Title: Rgs7, Regulator of G-protein signaling 7 in Mus musculus

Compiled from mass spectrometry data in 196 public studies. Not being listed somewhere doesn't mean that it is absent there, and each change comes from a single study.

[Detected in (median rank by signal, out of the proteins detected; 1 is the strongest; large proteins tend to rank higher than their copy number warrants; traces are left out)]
- primary neurons; rank 510 of 9200 (1 study)
- midbrain; rank 550 of 5100 (1 study)
- medial prefrontal cortex; rank 420 of 2400 (1 study)
- striatum; rank 720 of 4900 (10 studies, middle half 650 to 950)
- cultured hippocampal neurons; rank 720 of 4400 (1 study)
- frontal cortex; rank 740 of 4200 (3 studies, 420 to 840)
- cerebral cortex; rank 770 of 4500 (15 studies, middle half 550 to 1100)
- brain; rank 890 of 4400 (42 studies, middle half 640 to 1200)
- hippocampus; rank 880 of 4100 (45 studies, middle half 690 to 1100)
- dentate gyrus; rank 870 of 3800 (2 studies, 380 to 1400)
- corpus callosum; rank 1000 of 5100 (2 studies, 810 to 1200)
- cortex; rank 840 of 3400 (4 studies, 460 to 1600)
- mixed forebrain culture; rank 860 of 3300 (1 study)
- dorsal root ganglion; rank 1400 of 7900 (3 studies, 790 to 1700)
- cerebellum; rank 990 of 3600 (11 studies, middle half 880 to 1600)
- spinal cord; rank 1000 of 3500 (3 studies, 250 to 1600)
- thalamus; rank 1300 of 5200 (2 studies, 1000 to 1500)
- Purkinje cells; rank 940 of 2600 (1 study)
- hypothalamus; rank 1100 of 3600 (8 studies, middle half 890 to 1200)
- hippocampal neurons; rank 1700 of 8000 (1 study)
- prefrontal cortex; rank 1400 of 5600 (4 studies, 900 to 2200)
- motor cortex; rank 880 of 2100 (1 study)
- hippocampal CA pyramidal cell layer; rank 1200 of 3800 (1 study)
- olfactory bulb; rank 1400 of 3600 (3 studies, 570 to 1500)
- brainstem; rank 1600 of 5000 (2 studies, 1300 to 1900)
- dentate gyrus granule cell layer; rank 1400 of 3700 (1 study)
- nucleus accumbens; rank 1000 of 1900 (3 studies, 810 to 1200)
- cortical neurons; rank 1900 of 6000 (5 studies, 1100 to 3400)
- caudate putamen; rank 960 of 1500 (1 study)
- MIN6 cells; rank 2400 of 8300 (1 study)
- forebrain; rank 1900 of 4700 (2 studies, 700 to 3000)
- cortico-hippocampal neurons; rank 1700 of 3800 (1 study)
- circle of Willis; rank 1900 of 4000 (1 study)
- neural retina; rank 2400 of 6200 (2 studies, 2200 to 2600)
- retina; rank 2100 of 4500 (9 studies, middle half 1800 to 2400)
- ventral tegmental area; rank 1900 of 3200 (1 study)
- astrocytes; rank 3000 of 6200 (1 study)
- stomach; rank 3200 of 7100 (1 study)
- subcutaneous adipose tissue; rank 3700 of 8700 (1 study)
- gonadal adipose tissue; rank 3300 of 6400 (1 study)
- forebrain excitatory neurons; rank 2900 of 4700 (1 study)
- microglia; rank 3300 of 6300 (1 study)
- large intestine; rank 3600 of 7300 (1 study)
- pancreatic islets; rank 4000 of 8400 (3 studies, 3900 to 5900)
- kidney; rank 4100 of 8200 (2 studies, 3500 to 4700)
- liver; rank 4200 of 8100 (2 studies, 3900 to 4500)
- subcutaneous white adipose tissue; rank 3900 of 7100 (2 studies, 2600 to 5300)
- brown adipose tissue; rank 3700 of 6000 (4 studies, 2800 to 4000)
- visceral adipose tissue; rank 4700 of 8700 (1 study)
- adipose tissue; rank 4200 of 6500 (1 study)
- thoracic aorta; rank 4700 of 7900 (1 study)

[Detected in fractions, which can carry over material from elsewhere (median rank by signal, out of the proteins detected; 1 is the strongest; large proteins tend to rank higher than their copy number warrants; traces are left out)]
- brain, synaptoneurosomes; rank 490 of 4300 (1 study)
- inferior colliculus, synaptosome-enriched P2 fraction; rank 540 of 4700 (1 study)
- cerebral cortex, synaptosomes; rank 650 of 6400 (2 studies, 580 to 730)
- brain, extracellular vesicles; rank 380 of 2100 (3 studies, 280 to 630)
- hippocampus, FACS-sorted mossy fiber synaptosomes; rank 440 of 2400 (1 study)
- hippocampus, synaptosomes; rank 620 of 4800 (5 studies, 370 to 690)
- striatum, synaptosomes; rank 800 of 7800 (1 study)
- synaptosomes; rank 530 of 3000 (1 study)
- brain, membranes; rank 740 of 3900 (3 studies, 640 to 1000)
- cerebral cortex, synaptic fraction; rank 490 of 1700 (1 study)
- hippocampus, P2 membrane fraction; rank 680 of 2900 (1 study)
- cerebral cortex, synaptoneurosomes; rank 1000 of 5500 (2 studies, 530 to 1500)
- frontal cortex, synaptosomes; rank 740 of 2800 (1 study)
- hippocampus, cytosol; rank 1300 of 7800 (1 study)
- cerebral cortex, cytosol; rank 1300 of 8200 (1 study)
- striatum synaptosomes, synaptosomes; rank 740 of 2500 (1 study)
- brain and spinal cord, myelin; rank 1200 of 4400 (1 study)

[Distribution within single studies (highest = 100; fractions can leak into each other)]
- brain 100, kidney 38, liver 27
- brain 100, liver 22, kidney 21
- brain 100, heart 16, subcutaneous white adipose tissue 14, stomach 11, down to gonadal adipose tissue 9
- dorsal root ganglion 100, dorsal spinal cord 91, sciatic nerve 17

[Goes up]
- 4 weeks vs 1 week of age, in brain of C57BL/6J mice: 2.4x (n=9)

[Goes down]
- aged vs postnatal day 25, in brain of mice: 4.3x (n=3)

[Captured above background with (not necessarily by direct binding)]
- APEX2 labeling vs APEX2-negative control, in streptavidin pull-downs from medial forebrain bundle of adult mice with APEX2 expressed in dopaminergic neurons: quantified only in MFB APEX2 (n=4)
- APEX2 labeling vs APEX2-negative control, in streptavidin pull-downs from striatum of adult mice with APEX2 expressed in dopaminergic neurons: quantified only in Str APEX2 (n=4)
- APEX2 labeling vs APEX2-negative control, in streptavidin pull-downs from ventral midbrain of adult mice with APEX2 expressed in dopaminergic neurons: quantified only in VM APEX2 (n=4)

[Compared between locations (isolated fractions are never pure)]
- cerebellum vs hippocampus, males, in Mus musculus synaptic membranes: 2.4x higher (n=4)
- cerebellum vs frontal cortex, in Mus musculus: 1.8x lower (n=8)
- kidney vs brain, in Mus musculus: 2.6x lower (n=2)
- kidney vs brain, in Mus musculus: 4.9x lower (n=2)
- liver vs brain, in Mus musculus: 3.7x lower (n=2)
- liver vs brain, in Mus musculus: 4.6x lower (n=2)